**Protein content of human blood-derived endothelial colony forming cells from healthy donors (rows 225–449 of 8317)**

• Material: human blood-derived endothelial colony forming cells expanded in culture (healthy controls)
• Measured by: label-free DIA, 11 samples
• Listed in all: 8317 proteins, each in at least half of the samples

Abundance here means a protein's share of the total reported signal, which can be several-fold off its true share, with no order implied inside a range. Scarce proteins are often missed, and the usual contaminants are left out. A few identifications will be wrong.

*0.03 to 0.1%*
• Costars family protein ABRACL (ABRACL)
• Beta-actin-like protein 2 (ACTBL2)
• Actin-related protein 3 (ACTR3)
• Aminoacyl tRNA synthase complex-interacting multifunctional protein 1 (AIMP1)
• Acidic leucine-rich nuclear phosphoprotein 32 family member A (ANP32A)
• Aminopeptidase N (ANPEP)
• Annexin A7 (ANXA7)
• ADP-ribosylation factor 3 (ARF3/ARF1)
• ADP-ribosylation factor 4 (ARF4)
• Rho GDP-dissociation inhibitor 2 (ARHGDIB)
• PRA1 family protein 3 (ARL6IP5)
• Actin-related protein 2/3 complex subunit 1B (ARPC1B)
• Actin-related protein 2/3 complex subunit 2 (ARPC2)
• Actin-related protein 2/3 complex subunit 3 (ARPC3)
• Actin-related protein 2/3 complex subunit 4 (ARPC4)
• Actin-related protein 2/3 complex subunit 5 (ARPC5)
• ATP synthase F(0) complex subunit e, mitochondrial (ATP5ME)
• ATP synthase F(0) complex subunit f, mitochondrial (ATP5MF)
• ATP synthase peripheral stalk subunit d, mitochondrial (ATP5PD)
• ATP synthase peripheral stalk subunit OSCP, mitochondrial (ATP5PO)
• Cell death regulator Aven (AVEN)
• Barrier-to-autointegration factor (BANF1)
• Apoptosis regulator BAX (BAX)
• Biglycan (BGN)
• Basigin (BSG)
• Calmodulin-1 (CALM1/CALM2/CALM3)
• Calumenin (CALU)
• Calpain-2 catalytic subunit (CAPN2)
• Calpain small subunit 1 (CAPNS1)
• F-actin-capping protein subunit beta (CAPZB)
• CCN family member 2 (CCN2)
• T-complex protein 1 subunit beta (CCT2)
• T-complex protein 1 subunit gamma (CCT3)
• T-complex protein 1 subunit epsilon (CCT5)
• T-complex protein 1 subunit zeta (CCT6A)
• T-complex protein 1 subunit eta (CCT7)
• T-complex protein 1 subunit theta (CCT8)
• CD63 antigen (CD63)
• CD9 antigen (CD9)
• Complement component C1q receptor (CD93)
• Hsp90 co-chaperone Cdc37 (CDC37)
• Cell division control protein 42 homolog (CDC42)
• Cadherin-5 (CDH5)
• Chloride intracellular channel protein 4 (CLIC4)
• Clathrin light chain A (CLTA)
• Clathrin heavy chain 2 (CLTCL1/CLTC)
• Calponin-3 (CNN3)
• Collagen alpha-1(IV) chain (COL4A1)
• Collagen alpha-2(IV) chain (COL4A2)
• Coatomer subunit alpha (COPA)
• Coronin-1C (CORO1C)
• Coactosin-like protein (COTL1)
• Cysteine-rich protein 2 (CRIP2)
• Citrate synthase, mitochondrial (CS)
• Cysteine and glycine-rich protein 1 (CSRP1)
• Cystatin-B (CSTB)
• Dipeptidyl peptidase 1 (CTSC)
• Cathepsin Z (CTSZ)
• Src substrate cortactin (CTTN)
• Protein CutA (CUTA)
• NADH-cytochrome b5 reductase 3 (CYB5R3)
• ATP-dependent RNA helicase DDX39A (DDX39A/DDX39B)
• ATP-dependent RNA helicase A (DHX9)
• DnaJ homolog subfamily B member 4 (DNAJB4)
• Dihydropyrimidinase-related protein 2 (DPYSL2)
• Cytoplasmic dynein 1 heavy chain 1 (DYNC1H1)
• Dysferlin (DYSF)
• Elongation factor 1-beta (EEF1B2)
• Elongation factor 1-delta (EEF1D)
• EH domain-containing protein 2 (EHD2)
• EH domain-containing protein 4 (EHD4)
• Eukaryotic initiation factor 4A-I (EIF4A1)
• Endoplasmic reticulum resident protein 29 (ERP29)
• Electron transfer flavoprotein subunit alpha, mitochondrial (ETFA)
• Exocyst complex component 7 (EXOC7)
• Ubiquitin-like FUBI-ribosomal protein eS30 fusion protein (FAU)
• rRNA 2'-O-methyltransferase fibrillarin (FBL)
• Farnesyl pyrophosphate synthase (FDPS)
• Filamin-C (FLNC)
• Rab GDP dissociation inhibitor beta (GDI2)
• Lactoylglutathione lyase (GLO1)
• Glutamate dehydrogenase 1, mitochondrial (GLUD1)
• Guanine nucleotide-binding protein G(i) subunit alpha-2 (GNAI2)
• Guanine nucleotide-binding protein G(I)/G(S)/G(O) subunit gamma-12 (GNG12)
• N-acetylglucosamine-6-sulfatase (GNS)
• Aspartate aminotransferase, mitochondrial (GOT2)
• Glucose-6-phosphate isomerase (GPI)
• Glutathione peroxidase 1 (GPX1)
• Gelsolin (GSN)
• Histone H1.2 (H1-2)
• Histone H2A.Z (H2AZ1/H2AZ2)
• Trifunctional enzyme subunit alpha, mitochondrial (HADHA)
• Trifunctional enzyme subunit beta, mitochondrial (HADHB)
• Adenosine 5'-monophosphoramidase HINT1 (HINT1)
• High mobility group protein B1 (HMGB1)
• Heterogeneous nuclear ribonucleoprotein A3 (HNRNPA3)
• Heterogeneous nuclear ribonucleoprotein D-like (HNRNPDL)
• Heat shock 70 kDa protein 1A (HSPA1A/HSPA1B)
• Heat shock 70 kDa protein 4 (HSPA4)
• Intercellular adhesion molecule 2 (ICAM2)
• Ras GTPase-activating-like protein IQGAP1 (IQGAP1)
• KH domain-containing, RNA-binding, signal transduction-associated protein 1 (KHDRBS1)
• Far upstream element-binding protein 2 (KHSRP)
• Importin subunit beta-1 (KPNB1)
• Keratin, type I cytoskeletal 18 (KRT18)
• Laminin subunit beta-1 (LAMB1)
• Cytosol aminopeptidase (LAP3)
• Plastin-2 (LCP1/PLS3)
• Galectin-3 (LGALS3)
• Vesicular integral-membrane protein VIP36 (LMAN2)
• Lamin-B1 (LMNB1)
• Leucine-rich repeat-containing protein 59 (LRRC59)
• Core histone macro-H2A.1 (MACROH2A1)
• Microtubule-associated protein 4 (MAP4)
• Mitogen-activated protein kinase 1 (MAPK1)
• Methionine--tRNA ligase, cytoplasmic (MARS1)
• Microsomal glutathione S-transferase 2 (MGST2)
• Myotrophin (MTPN)
• Major vault protein (MVP)
• Myosin-10 (MYH10)
• Unconventional myosin-Ic (MYO1C)
• Nascent polypeptide-associated complex subunit alpha, muscle-specific form (NACA)
• Nicotinamide phosphoribosyltransferase (NAMPT)
• Nucleosome assembly protein 1-like 1 (NAP1L1)
• Nestin (NES)
• NHL repeat-containing protein 2 (NHLRC2)
• Nucleoside diphosphate kinase A (NME1)
• Putative nucleoside diphosphate kinase (NME2P1/NME2)
• Non-POU domain-containing octamer-binding protein (NONO)
• NPC intracellular cholesterol transporter 2 (NPC2)
• Nuclear transport factor 2 (NUTF2)
• Polyadenylate-binding protein 1 (PABPC1/PABPC3)
• Platelet-activating factor acetylhydrolase IB subunit alpha2 (PAFAH1B2)
• Poly(rC)-binding protein 2 (PCBP2)
• Poly(rC)-binding protein 3 (PCBP3/PCBP1/PCBP2)
• PDZ and LIM domain protein 1 (PDLIM1)
• PDZ and LIM domain protein 7 (PDLIM7)
• Phosphatidylethanolamine-binding protein 1 (PEBP1)
• ATP-dependent 6-phosphofructokinase, platelet type (PFKP)
• 6-phosphogluconolactonase (PGLS)
• Plectin (PLEC)
• Plastin-3 (PLS3)
• Purine nucleoside phosphorylase (PNP)
• Serum paraoxonase/arylesterase 2 (PON2)
• Periostin (POSTN)
• Inorganic pyrophosphatase (PPA1)
• Serine/threonine-protein phosphatase 2A 65 kDa regulatory subunit A alpha isoform (PPP2R1A)
• Peroxiredoxin-2 (PRDX2)
• Thioredoxin-dependent peroxide reductase, mitochondrial (PRDX3)
• Proteasome subunit alpha type-1 (PSMA1)
• 26S proteasome regulatory subunit 6B (PSMC4)
• Proteasome activator complex subunit 1 (PSME1)
• Polypyrimidine tract-binding protein 1 (PTBP1)
• Parathymosin (PTMS)
• Ras-related protein Rab-7a (RAB7A)
• Ras-related C3 botulinum toxin substrate 3 (RAC3/RAC1)
• Small ribosomal subunit protein RACK1 (RACK1)
• Ran-specific GTPase-activating protein (RANBP1)
• Ras-related protein Rap-1b (RAP1B/RAP1A)
• Transforming protein RhoA (RHOA)
• Ribonuclease inhibitor (RNH1)
• Large ribosomal subunit protein uL11 (RPL12)
• Large ribosomal subunit protein eL14 (RPL14)
• Large ribosomal subunit protein eL15 (RPL15)
• Large ribosomal subunit protein eL21 (RPL21)
• Large ribosomal subunit protein eL22 (RPL22)
• Large ribosomal subunit protein eL24 (RPL24)
• Large ribosomal subunit protein uL3 (RPL3)
• Large ribosomal subunit protein eL38 (RPL38)
• Large ribosomal subunit protein eL39 (RPL39/RPL39P5)
• Large ribosomal subunit protein uL18 (RPL5)
• Large ribosomal subunit protein uL2 (RPL8)
• Dolichyl-diphosphooligosaccharide--protein glycosyltransferase subunit 1 (RPN1)
• Small ribosomal subunit protein eS10 (RPS10)
• Small ribosomal subunit protein uS19 (RPS15)
• Small ribosomal subunit protein uS9 (RPS16)
• Small ribosomal subunit protein uS13 (RPS18)
• Small ribosomal subunit protein eS19 (RPS19)
• Small ribosomal subunit protein uS5 (RPS2)
• Small ribosomal subunit protein uS10 (RPS20)
• Small ribosomal subunit protein eS24 (RPS24)
• Small ribosomal subunit protein eS27 (RPS27/RPS27L)
• Small ribosomal subunit protein eS4, Y isoform 1 (RPS4Y1/RPS4X)
• Small ribosomal subunit protein eS7 (RPS7)
• Sterol carrier protein 2 (SCP2)
• Protein transport protein Sec61 subunit beta (SEC61B)
• Protein transport protein Sec61 subunit gamma (SEC61G)
• Serpin B6 (SERPINB6)
• Splicing factor, proline- and glutamine-rich (SFPQ)
• Solute carrier family 25 member 3 (SLC25A3)
• U1 small nuclear ribonucleoprotein 70 kDa (SNRNP70)
• Small nuclear ribonucleoprotein Sm D2 (SNRPD2)
• NHP2-like protein 1 (SNU13)
• Spectrin alpha chain, non-erythrocytic 1 (SPTAN1)
• Spectrin beta chain, non-erythrocytic 1 (SPTBN1)
• Sorcin (SRI)
• Translocon-associated protein subunit alpha (SSR1)
• Hsc70-interacting protein (ST13)
• Stress-induced-phosphoprotein 1 (STIP1)
• Stomatin (STOM)
• Dolichyl-diphosphooligosaccharide--protein glycosyltransferase subunit STT3A (STT3A)
• Tubulin-specific chaperone A (TBCA)
• Talin-1 (TLN1)
• Heat shock protein 75 kDa, mitochondrial (TRAP1)
• Transcription intermediary factor 1-beta (TRIM28)
• Tubulin beta-2A chain (TUBB2A/TUBB2B)
• Tubulin beta-4B chain (TUBB4B/TUBB2A/TUBB2B)
• Elongation factor Tu, mitochondrial (TUFM)
• Thioredoxin domain-containing protein 17 (TXNDC17)
• Thioredoxin reductase 1, cytoplasmic (TXNRD1)
• Ubiquitin-like modifier-activating enzyme 1 (UBA1)
• Ubiquitin-conjugating enzyme E2 D3 (UBE2D3)
• Ubiquitin-conjugating enzyme E2 L3 (UBE2L3)
• Ubiquitin-conjugating enzyme E2 N (UBE2N)
• Ubiquitin-conjugating enzyme E2 variant 1 (UBE2V1)
• Cytochrome b-c1 complex subunit Rieske, mitochondrial (UQCRFS1)
• Vang-like protein 1 (VANGL1)
• Vesicle-associated membrane protein-associated protein A (VAPA)
• WD repeat-containing protein 1 (WDR1)
• Xaa-Pro aminopeptidase 3 (XPNPEP3)
• X-ray repair cross-complementing protein 6 (XRCC6)
• 14-3-3 protein gamma (YWHAG)
• 14-3-3 protein theta (YWHAQ)
• Zinc finger protein 324A (ZNF324)
• Zyxin (ZYX)